## PDZ and LIM domain protein 1 (Pdlim1), Rattus norvegicus [P52944]

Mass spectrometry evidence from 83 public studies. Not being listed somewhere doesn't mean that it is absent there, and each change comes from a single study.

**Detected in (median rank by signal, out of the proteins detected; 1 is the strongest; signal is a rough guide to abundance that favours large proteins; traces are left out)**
- astrocytes	rank 140 of 2200 (2 studies, 110 to 170)
- cardiac fibroblasts	rank 210 of 2800 (1 study)
- bone marrow mesenchymal stromal cells	rank 420 of 7300 (1 study)
- heart ventricle	rank 230 of 2100 (1 study)
- cardiomyocytes	rank 300 of 3500 (4 studies, 200 to 380)
- thymus	rank 320 of 3800 (1 study)
- spleen	rank 270 of 2600 (1 study)
- right atrium	rank 420 of 5700 (1 study)
- left atrium	rank 420 of 5600 (1 study)
- submandibular gland	rank 410 of 4700 (1 study)
- INS-1 cells	rank 450 of 5000 (1 study)
- right ventricle	rank 370 of 3200 (2 studies, 270 to 460)
- primitive heart tube	rank 560 of 7100 (1 study)
- heart left ventricle	rank 400 of 3300 (5 studies, 380 to 470)
- cultured neuronal cells	rank 560 of 6300 (1 study)
- NR8383 cells	rank 440 of 3700 (2 studies, 260 to 630)
- NR8383 macrophages	rank 270 of 1300 (1 study)
- muscle	rank 280 of 1400 (1 study)
- left ventricle	rank 550 of 5400 (1 study)
- colon	rank 340 of 1800 (1 study)
- lung	rank 600 of 5100 (3 studies, 340 to 620)
- skeletal muscle	rank 490 of 2600 (2 studies, 420 to 560)
- atrial cardiomyocytes	rank 660 of 4400 (1 study)
- heart	rank 480 of 2100 (13 studies, middle half 340 to 540)
- C6 cells	rank 350 of 1100 (2 studies, 260 to 440)
- prostate	rank 710 of 3900 (1 study)
- PC12 cells	rank 660 of 2900 (2 studies, 500 to 810)
- heart primordium	rank 1100 of 7200 (1 study)
- ovary	rank 680 of 2400 (1 study)
- primary hepatocytes	rank 640 of 2200 (1 study)
- plantaris muscle	rank 460 of 1100 (1 study)
- liver microtissues	rank 410 of 880 (1 study)
- glomerulus	rank 1100 of 6200 (1 study)
- cardiomyocyte-neuron co-culture	rank 720 of 2500 (1 study)
- bronchoalveolar lavage fluid	rank 330 of 470 (1 study)
- trigeminal ganglion	rank 1100 of 4800 (1 study)
- Sertoli cells	rank 1000 of 4400 (1 study)
- liver	rank 930 of 3000 (14 studies, middle half 600 to 1100)
- INS-1 832/13 cells	rank 980 of 3200 (1 study)
- INS-1E cells	rank 2000 of 6300 (2 studies, 1600 to 2400)
- kidney	rank 1700 of 4000 (6 studies, 1300 to 1900)
- cerebellar white matter	rank 2000 of 4900 (1 study)
- testis	rank 1600 of 3000 (4 studies, 1300 to 2000)
- spinal cord	rank 2300 of 6200 (3 studies, 1000 to 4000)
- kidney tubules	rank 2500 of 5900 (1 study)
- lateral septum	rank 2100 of 3800 (1 study)
- frontal cortex	rank 2700 of 5800 (2 studies, 2500 to 2800)
- neurointermediate lobe of pituitary	rank 3000 of 7400 (2 studies, 2400 to 3700)
- RCS cells	rank 2200 of 3400 (1 study)

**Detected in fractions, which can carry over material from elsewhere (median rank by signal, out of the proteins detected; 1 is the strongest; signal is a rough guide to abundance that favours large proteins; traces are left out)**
- NR8383 cells, culture medium	rank 130 of 780 (1 study)
- cultured neuronal cells, culture medium	rank 400 of 2900 (1 study)
- INS-1E cells, cytoplasm	rank 1200 of 6800 (1 study)
- L6 myoblasts, membranes	rank 1800 of 6200 (1 study)

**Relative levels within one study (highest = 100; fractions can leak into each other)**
- heart 100, spleen 75, skeletal muscle 51, liver 50, down to brain 2
- skeletal muscle 100, lung 89, kidney 28, testis 20
- fractions of INS-1E cells: cytoplasm 100, whole 33, nucleus 9, membranes 4

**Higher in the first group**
- heart tissue of rats; myocardial infarction vs sham operation, 15 days after operation: 1.8-fold (n=3)
- heart tissue of rats; 15 days vs day of myocardial infarction, untreated: 2.5-fold (n=3)
- liver of male Sprague-Dawley rats; pork protein diet vs casein diet: 1.6-fold (n=10)

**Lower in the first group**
- colonic epithelial cells isolated from male Wistar Munich rats; bile acid diet (1% w/w, 10 days) vs control diet: 1.6-fold (n=5)

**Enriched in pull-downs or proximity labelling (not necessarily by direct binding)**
- streptavidin pull-downs of biotinylated proteins from neonatal rat ventricular cardiomyocytes expressing BioID2; Cypher-BioID2 pull-down vs BioID2 alone: 8.4-fold (n=3)

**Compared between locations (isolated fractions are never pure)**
- Rattus norvegicus; C6 glioma cells vs astrocytes: 2.7-fold lower (n=11)
- femoral bone tissue of rats; defect callus with scaffold vs contralateral bone, diabetic rats, 21 days: 1.3-fold higher (n=4)
- Rattus norvegicus INS-1E cells; cytoplasm vs total lysate: 2.3-fold higher (n=3)
- Rattus norvegicus INS-1E cells; membrane fraction vs total lysate: 9.8-fold lower (n=3)
- Rattus norvegicus INS-1E cells; nucleus vs total lysate: 3.3-fold lower (n=3)
- Rattus norvegicus; kidney vs lung: 2.7-fold lower (n=8, technical repeats)
- Rattus norvegicus; kidney vs liver: 3.6-fold lower (n=3)
- Rattus norvegicus; tubules vs glomeruli, after ex vivo perifusion: 4.3-fold lower (n=3)
- Rattus norvegicus; liver vs brain: 22-fold higher (n=8, technical repeats)
- Rattus norvegicus; lung vs kidney: 3-fold higher (n=4)
- Rattus norvegicus; skeletal muscle vs liver, both fresh frozen: 4.3-fold higher (n=4)
- Rattus norvegicus; leg muscle vs kidney: 3.9-fold higher (n=4)
- Rattus norvegicus; testis vs liver, both fresh frozen: 2-fold lower (n=4)
- Rattus norvegicus; testis vs liver: 2.8-fold lower (n=3)